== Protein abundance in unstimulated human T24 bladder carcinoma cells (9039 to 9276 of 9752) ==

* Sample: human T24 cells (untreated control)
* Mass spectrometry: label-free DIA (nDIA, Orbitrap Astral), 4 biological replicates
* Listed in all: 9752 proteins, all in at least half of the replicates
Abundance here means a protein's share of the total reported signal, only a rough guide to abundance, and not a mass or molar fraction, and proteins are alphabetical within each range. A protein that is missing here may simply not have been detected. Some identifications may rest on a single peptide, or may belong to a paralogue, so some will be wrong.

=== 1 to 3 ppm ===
Lactosylceramide 4-alpha-galactosyltransferase (A4GALT) [Q9NPC4]; Phospholipid-transporting ATPase ABCA1 (ABCA1) [O95477]; Adhesion G protein-coupled receptor A3 (ADGRA3) [Q8IWK6]; Kynurenine formamidase (AFMID) [Q63HM1]; Protein argonaute-4 (AGO4) [Q9HCK5]; Alpha-protein kinase 1 (ALPK1) [Q96QP1]; Anoctamin-8 (ANO8) [Q9HCE9]; Armadillo repeat-containing protein 7 (ARMC7) [Q9H6L4]; UDP-GalNAc:beta-1,3-N-acetylgalactosaminyltransferase 2 (B3GALNT2) [Q8NCR0]; B-cell CLL/lymphoma 7 protein family member A (BCL7A) [Q4VC05]; BEN domain-containing protein 7 (BEND7) [Q8N7W2]; Bifunctional apoptosis regulator (BFAR) [Q9NZS9]; Class E basic helix-loop-helix protein 40 (BHLHE40) [O14503]; Transcription factor IIIB 50 kDa subunit (BRF2) [Q9HAW0]; BTB/POZ domain-containing protein 7 (BTBD7) [Q9P203]; Butyrophilin subfamily 3 member A2 (BTN3A2) [P78410]; Uncharacterized protein C14orf93 (C14orf93) [Q9H972]; Renal cancer differentiation gene 1 protein (C4orf46) [Q504U0]; Caprin-2 (CAPRIN2) [Q6IMN6]; Protein CBFA2T2 (CBFA2T2) [O43439]; Coiled-coil domain-containing protein 110 (CCDC110) [Q8TBZ0].
Coiled-coil alpha-helical rod protein 1 (CCHCR1) [Q8TD31]; Sialomucin core protein 24 (CD164) [Q04900]; Cell division cycle-associated protein 7 (CDCA7) [Q9BWT1]; Protein CEBPZOS (CEBPZOS) [A8MTT3]; Centrosomal protein of 72 kDa (CEP72) [Q9P209]; Chondroitin sulfate synthase 3 (CHSY3) [Q70JA7]; 4-hydroxybenzoate polyprenyltransferase, mitochondrial (COQ2) [Q96H96]; Centrosomal P4.1-associated protein (CPAP) [Q9HC77]; Cryptochrome-1 (CRY1) [Q16526]; Cystin-1 (CYS1) [Q717R9]; DDB1- and CUL4-associated factor 12 (DCAF12) [Q5T6F0]; DDB1- and CUL4-associated factor 15 (DCAF15) [Q66K64]; 5' exonuclease Apollo (DCLRE1B) [Q9H816]; DNA damage-inducible transcript 4 protein (DDIT4) [Q9NX09]; DEP domain-containing protein 7 (DEPDC7) [Q96QD5]; Integral membrane protein DGCR2/IDD (DGCR2) [P98153]; Dematin (DMTN) [Q08495]; Dynein axonemal heavy chain 1 (DNAH1) [Q9P2D7]; Dynein axonemal heavy chain 11 (DNAH11) [Q96DT5]; DnaJ homolog subfamily B member 9 (DNAJB9) [Q9UBS3]; DnaJ homolog subfamily C member 15 (DNAJC15) [Q9Y5T4].
Dedicator of cytokinesis protein 11 (DOCK11) [Q5JSL3]; E3 ubiquitin-protein ligase DZIP3 (DZIP3) [Q86Y13]; Transcription factor E2F1 (E2F1) [Q01094]; Transcription factor E2F7 (E2F7) [Q96AV8]; Transcription factor E2F8 (E2F8) [A0AVK6]; EEIG family member 2 (EEIG2) [Q5T8I3]; EF-hand calcium-binding domain-containing protein 7 (EFCAB7) [A8K855]; Ephrin-A5 (EFNA5) [P52803]; Transcription elongation factor 1 homolog (ELOF1) [P60002]; Bifunctional epoxide hydrolase 2 (EPHX2) [P34913]; DNA excision repair protein ERCC-8 (ERCC8) [Q13216]; N-acetyltransferase ESCO1 (ESCO1) [Q5FWF5]; Ewing's tumor-associated antigen 1 (ETAA1) [Q9NY74]; Coagulation factor X (F10) [P00742]; Coagulation factor XIII A chain (F13A1) [P00488]; Protein FAM234B (FAM234B) [A2RU67]; Protein FAM83A (FAM83A) [Q86UY5]; Fanconi-associated nuclease 1 (FAN1) [Q9Y2M0]; F-box/LRR-repeat protein 2 (FBXL2) [Q9UKC9]; F-box/WD repeat-containing protein 4 (FBXW4) [P57775]; Fibroblast growth factor receptor-like 1 (FGFRL1) [Q8N441].
Ribitol-5-phosphate transferase FKTN (FKTN) [O75072]; Forkhead box protein C1 (FOXC1) [Q12948]; Forkhead box protein O3B (FOXO3B) [A0A2Z4LIS9]; G2/M phase-specific E3 ubiquitin-protein ligase (G2E3) [Q7L622]; Lysophospholipase D GDPD1 (GDPD1) [Q8N9F7]; Zinc finger protein GLI2 (GLI2) [P10070]; Glycerate kinase (GLYCTK) [Q8IVS8]; Protein Aster-C (GRAMD1C) [Q8IYS0]; Glutamate receptor ionotropic, delta-2 (GRID2) [O43424]; Helicase POLQ-like (HELQ) [Q8TDG4]; HLA class II histocompatibility antigen, DP alpha 1 chain (HLA-DPA1) [P20036]; HLA class II histocompatibility antigen, DRB1 beta chain (HLA-DRB1) [P01911]; High mobility group nucleosome-binding domain-containing protein 4 (HMGN4) [O00479]; Heterogeneous nuclear ribonucleoprotein A1-like 2 (HNRNPA1L2) [Q32P51]; Homeobox and leucine zipper protein Homez (HOMEZ) [Q8IX15]; Homeobox protein Hox-C6 (HOXC6) [P09630]; Homeobox protein Hox-D8 (HOXD8) [P13378]; Voltage-gated hydrogen channel 1 (HVCN1) [Q96D96]; Hyccin 2 (HYCC2) [Q8IXS8]; Interferon alpha-inducible protein 27, mitochondrial (IFI27) [P40305]; Intraflagellar transport protein 43 homolog (IFT43) [Q96FT9].
Inhibitor of nuclear factor kappa-B kinase subunit epsilon (IKBKE) [Q14164]; Interleukin-10 receptor subunit beta (IL10RB) [Q08334]; Interleukin-17 receptor E (IL17RE) [Q8NFR9]; Mitochondrial inner membrane protease subunit 1 (IMMP1L) [Q96LU5]; Phosphatidylinositol polyphosphate 5-phosphatase type IV (INPP5E) [Q9NRR6]; BTB/POZ domain-containing protein KCTD7 (KCTD7) [Q96MP8]; Lysine-specific demethylase 4D (KDM4D) [Q6B0I6]; Centrosomal protein kizuna (KIZ) [Q2M2Z5]; Kelch-like protein 2 (KLHL2) [O95198]; Kelch-like protein 29 (KLHL29) [Q96CT2]; Kelch-like protein 8 (KLHL8) [Q9P2G9]; N-lysine methyltransferase KMT5A (KMT5A) [Q9NQR1]; Ligand-dependent nuclear receptor corepressor-like protein (LCORL) [Q8N3X6]; Leptin receptor gene-related protein (LEPROT) [O15243]; LETM1 domain-containing protein LETM2, mitochondrial (LETM2) [Q2VYF4]; Protein lin-37 homolog (LIN37) [Q96GY3]; Lipase maturation factor 1 (LMF1) [Q96S06]; Leucine-rich repeats and immunoglobulin-like domains protein 2 (LRIG2) [O94898]; Leucine-rich repeats and immunoglobulin-like domains protein 3 (LRIG3) [Q6UXM1]; Low-density lipoprotein receptor-related protein 12 (LRP12) [Q9Y561]; Transcription factor MafK (MAFK) [O60675].
MAL-like protein (MALL) [Q13021]; MyoD family inhibitor domain-containing protein (MDFIC) [Q9P1T7]; Major facilitator superfamily domain-containing protein 12 (MFSD12) [Q6NUT3]; Major facilitator superfamily domain-containing protein 3 (MFSD3) [Q96ES6]; Major facilitator superfamily domain-containing protein 8 (MFSD8) [Q8NHS3]; Myeloid leukemia factor 1 (MLF1) [P58340]; Motile sperm domain-containing protein 1 (MOSPD1) [Q9UJG1]; M-phase phosphoprotein 9 (MPHOSPH9) [Q99550]; B-lymphocyte antigen CD20 (MS4A1) [P11836]; Myb/SANT-like DNA-binding domain-containing protein 4 (MSANTD4) [Q8NCY6]; Mitoregulin (MTLN) [Q8NCU8]; Phosphatidylinositol-3,5-bisphosphate 3-phosphatase MTMR8 (MTMR8) [Q96EF0]; Protein MTSS 1 (MTSS1) [O43312]; NEDD4-binding protein 2-like 2 (N4BP2L2) [Q92802]; Nuclear apoptosis-inducing factor 1 (NAIF1) [Q69YI7]; NEDD4 family-interacting protein 2 (NDFIP2) [Q9NV92]; Serine/threonine-protein kinase Nek2 (NEK2) [P51955]; NF-kappa-B inhibitor-like protein 1 (NFKBIL1) [Q9UBC1]; Neurensin-2 (NRSN2) [Q9GZP1]; NUAK family SNF1-like kinase 2 (NUAK2) [Q9H093]; OTU domain-containing protein 3 (OTUD3) [Q5T2D3].
PC-esterase domain-containing protein 1A (PCED1A) [Q9H1Q7]; High affinity cAMP-specific and IBMX-insensitive 3',5'-cyclic phosphodiesterase 8B (PDE8B) [O95263]; PiggyBac transposable element-derived protein 1 (PGBD1) [Q96JS3]; Phosphatidylinositol N-acetylglucosaminyltransferase subunit C (PIGC) [Q92535]; N-acetylglucosaminyl-phosphatidylinositol de-N-acetylase (PIGL) [Q9Y2B2]; Putative PIP5K1A and PSMD4-like protein (PIPSL) [A2A3N6]; Pituitary homeobox 2 (PITX2) [Q99697]; 1-phosphatidylinositol 4,5-bisphosphate phosphodiesterase gamma-2 (PLCG2) [P16885]; Pleckstrin homology domain-containing family H member 2 (PLEKHH2) [Q8IVE3]; Pleckstrin homology domain-containing family O member 1 (PLEKHO1) [Q53GL0]; Serine/threonine-protein kinase PLK2 (PLK2) [Q9NYY3]; DNA polymerase lambda (POLL) [Q9UGP5]; PR domain-containing protein 11 (PRDM11) [Q9NQV5]; PRELI domain containing protein 3B (PRELID3B) [Q9Y3B1]; Putative Ras-related protein Rab-1C (RAB1C) [Q92928]; DNA repair protein RAD51 homolog 4 (RAD51D) [O75771]; Ral guanine nucleotide dissociation stimulator (RALGDS) [Q12967]; RNA-binding protein 48 (RBM48) [Q5RL73]; DNA-binding protein RFXANK (RFXANK) [O14593]; RANBP2-like and GRIP domain-containing protein 2 (RGPD2) [P0DJD1]; RIPOR family member 3 (RIPOR3) [Q96MK2].
GTP-binding protein Rit1 (RIT1) [Q92963]; E3 ubiquitin ligase RNF121 (RNF121) [Q9H920]; RING-box protein 2 (RNF7) [Q9UBF6]; RNA pseudouridylate synthase domain-containing protein 1 (RPUSD1) [Q9UJJ7]; Retrotransposon Gag-like protein 6 (RTL6) [Q6ICC9]; RWD domain-containing protein 2A (RWDD2A) [Q9UIY3]; Store-operated calcium entry-associated regulatory factor (SARAF) [Q96BY9]; Histone-lysine N-methyltransferase SETD5 (SETD5) [Q9C0A6]; N-lysine methyltransferase SETD6 (SETD6) [Q8TBK2]; Putative serine/threonine-protein kinase SIK1B (SIK1B) [A0A0B4J2F2]; Ski-like protein (SKIL) [P12757]; Solute carrier family 22 member 4 (SLC22A4) [Q9H015]; Mitochondrial coenzyme A transporter SLC25A42 (SLC25A42) [Q86VD7]; Sodium-independent sulfate anion transporter (SLC26A11) [Q86WA9]; Solute carrier family 35 member C2 (SLC35C2) [Q9NQQ7]; Sodium-coupled neutral amino acid transporter 4 (SLC38A4) [Q969I6]; Large neutral amino acids transporter small subunit 3 (SLC43A1) [O75387]; Mitochondrial sodium/calcium exchanger protein (SLC8B1) [Q6J4K2]; SMC5-SMC6 complex localization factor protein 2 (SLF2) [Q8IX21]; Ribonuclease SLFN12 (SLFN12) [Q8IYM2]; Mothers against decapentaplegic homolog 6 (SMAD6) [O43541].
Sphingomyelin phosphodiesterase 2 (SMPD2) [O60906]; Suppressor of cytokine signaling 6 (SOCS6) [O14544]; DNA repair-scaffolding protein (SPIDR) [Q14159]; Protein spire homolog 2 (SPIRE2) [Q8WWL2]; Speckle-type POZ protein (SPOP) [O43791]; Serine/threonine-protein kinase 16 (STK16) [O75716]; Syntaxin-binding protein 5-like (STXBP5L) [Q9Y2K9]; TATA box-binding protein-associated factor RNA polymerase I subunit B (TAF1B) [Q53T94]; TBC1 domain family member 14 (TBC1D14) [Q9P2M4]; TBCC domain-containing protein 1 (TBCCD1) [Q9NVR7]; F-box-like/WD repeat-containing protein TBL1Y (TBL1Y) [Q9BQ87]; Transforming growth factor beta regulator 1 (TBRG1) [Q3YBR2]; Transcription elongation factor A protein-like 9 (TCEAL9) [Q9UHQ7]; Testis-expressed protein 13C (TEX13C) [A0A0J9YWL9]; Transcription factor Dp-2 (TFDP2) [Q14188]; Transducin-like enhancer protein 2 (TLE2) [Q04725]; Transmembrane and coiled-coil domain-containing protein 6 (TMCO6) [Q96DC7]; Transmembrane protein 14B (TMEM14B) [Q9NUH8]; Transmembrane protein 161B (TMEM161B) [Q8NDZ6]; Transmembrane protein 184B (TMEM184B) [Q9Y519]; Transmembrane protein 268 (TMEM268) [Q5VZI3].
Transmembrane protein 39A (TMEM39A) [Q9NV64]; Transmembrane protein 39B (TMEM39B) [Q9GZU3]; Protein O-mannosyl-transferase TMTC4 (TMTC4) [Q5T4D3]; TNFAIP3-interacting protein 2 (TNIP2) [Q8NFZ5]; TOG array regulator of axonemal microtubules protein 1 (TOGARAM1) [Q9Y4F4]; Thiamine pyrophosphokinase 1 (TPK1) [Q9H3S4]; E3 ubiquitin-protein ligase TRIM68 (TRIM68) [Q6AZZ1]; E3 ubiquitin-protein ligase TRIM7 (TRIM7) [Q9C029]; tRNA wybutosine-synthesizing protein 2 homolog (TRMT12) [Q53H54]; Zinc finger transcription factor Trps1 (TRPS1) [Q9UHF7]; Teashirt homolog 1 (TSHZ1) [Q6ZSZ6]; Tetratricopeptide repeat protein 8 (TTC8) [Q8TAM2]; Tubulin polyglutamylase TTLL5 (TTLL5) [Q6EMB2]; Golgi apparatus membrane protein TVP23 homolog C (TVP23C) [Q96ET8]; UBA-like domain-containing protein 1 (UBALD1) [Q8TB05]; Ubiquinol-cytochrome c reductase complex assembly factor 4 (UQCC4) [Q4G0I0]; Ubiquitin carboxyl-terminal hydrolase 35 (USP35) [Q9P2H5]; Protein N-lysine methyltransferase METTL21D (VCPKMT) [Q9H867]; VPS9 domain-containing protein 1 (VPS9D1) [Q9Y2B5]; Zinc finger BED domain-containing protein 3 (ZBED3) [Q96IU2]; Zinc finger and BTB domain-containing protein 41 (ZBTB41) [Q5SVQ8].
Zinc finger and BTB domain-containing protein 44 (ZBTB44) [Q8NCP5]; Zinc finger and BTB domain-containing protein 48 (ZBTB48) [P10074]; Zinc finger CCHC domain-containing protein 2 (ZCCHC2) [Q9C0B9]; AN1-type zinc finger protein 3 (ZFAND3) [Q9H8U3]; Zinc finger X-chromosomal protein (ZFX) [P17010]; Zinc fingers and homeoboxes protein 1, isoform 2 (ZHX1-C8orf76) [Q96EF9]; Zinc finger protein 189 (ZNF189) [O75820]; Zinc finger protein 195 (ZNF195) [O14628]; Zinc finger protein 273 (ZNF273) [Q14593]; Zinc finger protein 275 (ZNF275) [Q9NSD4]; Zinc finger protein 28 (ZNF28) [P17035]; Zinc finger protein 319 (ZNF319) [Q9P2F9]; Zinc finger protein 367 (ZNF367) [Q7RTV3]; Zinc finger protein 395 (ZNF395) [Q9H8N7]; Zinc finger protein 420 (ZNF420) [Q8TAQ5]; Zinc finger protein 438 (ZNF438) [Q7Z4V0]; Zinc finger protein 445 (ZNF445) [P59923]; Zinc finger protein 446 (ZNF446) [Q9NWS9]; Zinc finger protein 45 (ZNF45) [Q02386]; Zinc finger protein 552 (ZNF552) [Q9H707]; Zinc finger protein 555 (ZNF555) [Q8NEP9].
Zinc finger protein 561 (ZNF561) [Q8N587]; Zinc finger protein 564 (ZNF564) [Q8TBZ8]; Zinc finger protein 576 (ZNF576) [Q9H609]; Zinc finger protein 625 (ZNF625) [Q96I27]; Zinc finger protein 709 (ZNF709) [Q8N972]; Zinc finger protein 791 (ZNF791) [Q3KP31]; Zinc finger protein 841 (ZNF841) [Q6ZN19].